YPR114W (Uncharacterized TLC domain-containing protein YPR114W), Saccharomyces cerevisiae [Q06107]

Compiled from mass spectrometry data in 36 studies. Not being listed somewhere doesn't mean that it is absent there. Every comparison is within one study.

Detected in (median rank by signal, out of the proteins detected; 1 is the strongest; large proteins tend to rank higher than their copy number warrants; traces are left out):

• cultured cells; rank 1900 of 3800 (29 studies, middle half 1600 to 2400)

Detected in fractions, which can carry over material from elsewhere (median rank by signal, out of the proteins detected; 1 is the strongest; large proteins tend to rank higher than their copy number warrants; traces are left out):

• cultured cells, ER membranes, Rtn1 immunoisolation; rank 200 of 1600 (1 study)
• cultured cells, ER membranes, Elo3 immunoisolation; rank 530 of 2100 (1 study)
• cultured cells, vacuolar membrane; rank 620 of 2600 (1 study)
• cultured cells, 6,000 g pellet; rank 780 of 4000 (1 study)
• cultured cells, carbonate-washed membranes; rank 670 of 2900 (1 study)
• cultured cells, mitochondria; rank 980 of 3500 (2 studies, 810 to 1200)
• cultured cells, 3,000 g pellet; rank 1200 of 3900 (1 study)

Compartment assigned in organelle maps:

• endoplasmic reticulum; yeast cells

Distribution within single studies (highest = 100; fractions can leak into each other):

• fractions of cultured cells: ER membranes, Rtn1 immunoisolation 100, carbonate-washed membranes 19, crude membranes 7, whole 2
• fractions of cultured cells: 6,000 g pellet 100, 3,000 g pellet 68, 1,000 g pellet 64, 12,000 g pellet 49, down to 24,000 g pellet 10

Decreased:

• Saccharomyces cerevisiae chemostat cultures at dilution rate 0.2 per hour; nitrogen limitation (C/N 50) vs carbon limitation: 1.4x (n=2)
• chromatin fraction of alpha-factor G1-arrested Saccharomyces cerevisiae cells; Zeocin vs untreated, in wild-type cells: 1.6x (n=3)
• Saccharomyces cerevisiae cells; 37 °C for 60 min vs 25 °C, Hsf1-depleted Msn2/4-deleted cells: 9.9x (n=3)
• Saccharomyces cerevisiae cells; Hsf1 depletion with Msn2/Msn4 deletion vs wild type, at 37 °C for 60 min: 12x (n=3)
• Saccharomyces cerevisiae BY4741 rrp6 deletion cells vs Saccharomyces cerevisiae BY4741 wild-type cells; rrp6 deletion vs wild type, both naive: 1.5x (n=4)
• clarified lysate of Saccharomyces cerevisiae BY4742 cells from log-phase culture; desiccated and rehydrated soluble fraction vs total lysate: 4.3x (n=3)
• whole-cell homogenate of Saccharomyces cerevisiae (strain SSY122) cells grown in SCD medium; 8 mM DTT (2 h) vs untreated: 1.8x (n=3)
• baker's yeast cells; FAS2 promoter and 5' UTR swap vs wild type: 2.1x (n=4)

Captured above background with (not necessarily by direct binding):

• anti-HA pull-downs from Saccharomyces cerevisiae cell lysates; HA-PUB1 WT pull-down vs background control pull-down: 39x (n=5)

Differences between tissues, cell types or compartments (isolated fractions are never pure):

• Saccharomyces cerevisiae cells expressing Elo3 bait grown in SCD complete medium; Elo3-isolated ER membranes vs whole cell lysate: 21x higher (n=3)
• Saccharomyces cerevisiae cells expressing Rtn1 bait grown in SCD complete medium; Rtn1-isolated ER membranes vs whole cell lysate: 14x higher (n=3)